**Polar metabolites in human neuroblastoma cell lines (negative-mode HILIC)**

Untreated human neuroblastoma lines from the Cancer Cell Line Encyclopedia were grown in standard media with fetal bovine serum. Their polar metabolites were extracted in cold 80% methanol and measured by targeted HILIC mass spectrometry in negative ion mode. This mode favours acidic and phosphorylated compounds such as organic acids, sugar phosphates and nucleotides, so most amino acids are outside this panel.

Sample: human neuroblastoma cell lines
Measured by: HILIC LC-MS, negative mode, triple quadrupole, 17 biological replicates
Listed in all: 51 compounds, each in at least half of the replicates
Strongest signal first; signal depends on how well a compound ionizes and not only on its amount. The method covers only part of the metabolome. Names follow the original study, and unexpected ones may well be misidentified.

| Rank | Compound |
| --- | --- |
| 1 | Hexose |
| 2 | Sorbitol |
| 3 | Lactic acid |
| 4 | Succinic acid or Methylmalonic acid |
| 5 | Malic acid |
| 6 | Pantothenic acid |
| 7 | Citric acid |
| 8 | Phosphocreatine |
| 9 | Fumaric acid or Maleic acid or 2-Oxoisovaleric acid |
| 10 | Glutathione |
| 11 | Xanthine |
| 12 | Uracil |
| 13 | 2-Hydroxyglutaric acid |
| 14 | Uric acid |
| 15 | Glycerol 3-phosphate |
| 16 | Hexose phosphate |
| 17 | Inositol |
| 18 | UDP-galactose or UDP-glucose |
| 19 | NAD+ |
| 20 | Cystathionine |
| 21 | Hypoxanthine |
| 22 | 4-Pyridoxic acid |
| 23 | Oxalic acid |
| 24 | Isocitric acid |
| 25 | 2-Oxoglutaric acid |
| 26 | Ribose 5-phosphate or Ribulose 5-phosphate |
| 27 | Uridine |
| 28 | Thymine |
| 29 | Adipic acid |
| 30 | Glucuronic acid |
| 31 | AMP |
| 32 | 3-Phosphoglyceric acid |
| 33 | Glutathione disulfide |
| 34 | Aconitic acid |
| 35 | Cytidine |
| 36 | 2-Aminoadipic acid |
| 37 | 3-Methyladipic acid or Pimelic acid |
| 38 | Adenine |
| 39 | 6-Phosphogluconic acid |
| 40 | Inosine |
| 41 | Dihydroxyacetone phosphate or Glyceraldehyde 3-phosphate |
| 42 | GMP |
| 43 | 2-Hydroxybutyric acid |
| 44 | Malondialdehyde |
| 45 | Erythrose 4-phosphate |
| 46 | Phosphoenolpyruvic acid |
| 47 | Kynurenine |
| 48 | dCMP |
| 49 | Guanosine |
| 50 | NADP+ |
| 51 | cAMP |

Hexose, sorbitol and lactate lead, followed by the TCA-cycle acids malate, succinate and citrate, the usual picture for glycolytic cancer cells. Phosphocreatine ranks fairly high, in line with the creatine kinase energy buffer typical of neural cells. Signal strength differs between compounds, so ranks are only a rough guide to relative amounts.